**gamma-Glutamyltaurine**

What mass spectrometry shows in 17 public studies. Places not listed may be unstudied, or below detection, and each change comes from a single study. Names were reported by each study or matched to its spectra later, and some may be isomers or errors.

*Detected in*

- blood plasma (Mus musculus)  3 studies
- blood serum (Homo sapiens)  2 studies
- liver (Mus musculus)  2 studies
- blood serum (Mus musculus)  2 studies
- blood plasma (Homo sapiens)  1 study
- cerebrospinal fluid (Homo sapiens)  1 study
- blood (Homo sapiens)  1 study
- urine (Homo sapiens)  1 study
- podocytes (Mus musculus)  1 study
- heart (Mus musculus)  1 study
- duodenum (Mus musculus)  1 study
- brain (Mus musculus)  1 study
- colon (Mus musculus)  1 study
- lung (Mus musculus)  1 study
- skeletal muscle (tibialis anterior) (Mus musculus)  1 study
- skeletal muscle (upper arm) (Mus musculus)  1 study
- hippocampus (Mus musculus)  1 study
- bone marrow-derived macrophages (Mus musculus)  1 study
- spleen (Mus musculus)  1 study
- liver (Rattus norvegicus)  1 study
- right atrium (Rattus norvegicus)  1 study

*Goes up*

- liver of adult mice; iron dextran infusion vs saline infusion, without irradiation: 2.8-fold (n=4)

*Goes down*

- serum of patients tested for SARS-CoV-2; mild COVID-19 vs SARS-CoV-2 negative: 2.4-fold (n=17)
- right atrial tissue of ex vivo Langendorff-perfused rat hearts; insulin pre-perfusion before ischemia and reperfusion vs ischemia and reperfusion without insulin: 2.2-fold (n=3)